**MYO1D, Myosin ID in Sus scrofa [A0A287ARN5]**

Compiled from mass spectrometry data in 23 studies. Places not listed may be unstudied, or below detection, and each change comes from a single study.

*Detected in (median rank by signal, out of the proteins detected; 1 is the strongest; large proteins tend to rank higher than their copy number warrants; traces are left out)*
• anterior pituitary cells | #220 of 6400 (1 study)
• cecum | #270 of 3500 (1 study)
• jejunum | #350 of 3500 (1 study)
• proximal colon | #380 of 3500 (1 study)
• caudate nucleus | #500 of 5100 (1 study)
• duodenum | #420 of 3500 (1 study)
• ileum | #500 of 3300 (1 study)
• lung | #600 of 4600 (1 study)
• lung upper lobe | #490 of 2900 (1 study)
• lung lower lobe | #530 of 3200 (1 study)
• distal colon | #560 of 3200 (1 study)
• stomach fundus | #560 of 2400 (1 study)
• glomerulus | #450 of 1400 (1 study)
• jejunum | #460 of 1300 (1 study)
• lung | #1100 of 4200 (2 studies, 1000 to 1100)
• stomach pylorus | #950 of 3000 (1 study)
• jejunum (Sus scrofa domesticus with Porcine epidemic diarrhea virus) | #680 of 1300 (1 study)
• artery | #920 of 2100 (1 study)
• granulosa cells | #1300 of 3700 (2 studies, 960 to 1600)
• pancreatic ductal organoids | #2000 of 8300 (1 study)
• IPEC-J2 cells | #1000 of 2000 (1 study)
• kidney | #1600 of 3300 (1 study)
• IPEC-J2 cells (Sus scrofa with Salmonella enterica) | #1300 of 2100 (1 study)
• peripheral blood mononuclear cells | #1600 of 2800 (1 study)
• cerebral cortex | #2100 of 4600 (1 study)
• pituitary gland | #3200 of 6400 (1 study)
• liver | #3800 of 5600 (1 study)
• pancreas | #4300 of 6500 (2 studies, 4100 to 4500)

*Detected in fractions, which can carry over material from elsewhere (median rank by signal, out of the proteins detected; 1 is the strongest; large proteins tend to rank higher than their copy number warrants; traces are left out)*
• seminal plasma, extracellular vesicles | #170 of 1700 (3 studies, 98 to 240)
• artery, decellularized extracellular matrix | #680 of 2400 (1 study)

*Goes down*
• jejunum of 7-day-old piglets; PEDV infection vs uninfected control: 2-fold (n=7)